## LOC123182872 (VIP1 protein), Triticum aestivum [A0A3B5ZZW2]

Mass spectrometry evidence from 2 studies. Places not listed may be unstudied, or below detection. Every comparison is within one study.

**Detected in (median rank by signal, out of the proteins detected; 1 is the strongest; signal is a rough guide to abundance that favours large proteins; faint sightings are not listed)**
  root | rank 1100 of 6100 (1 study)
  leaf | rank 2600 of 4100 (1 study)

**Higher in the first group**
  drought (20% PEG-6000, 8 days) vs control — leaves of hydroponically grown wheat seedlings (cultivar Leningradskaya 6) — 1.6x (n=3)